## Bos taurus GALK2 N-acetylgalactosamine kinase [A0AAA9SZH8]

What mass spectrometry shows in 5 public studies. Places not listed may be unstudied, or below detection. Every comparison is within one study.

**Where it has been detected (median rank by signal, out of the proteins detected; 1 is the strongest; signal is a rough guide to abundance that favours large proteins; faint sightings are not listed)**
kidney [rank 1000 of 5200 (1 study)]
oocytes [rank 440 of 840 (1 study)]
submandibular gland [rank 990 of 3100 (1 study)]
rumen epithelium [rank 1800 of 3000 (1 study)]
anterior pituitary [rank 2000 of 3800 (1 study)]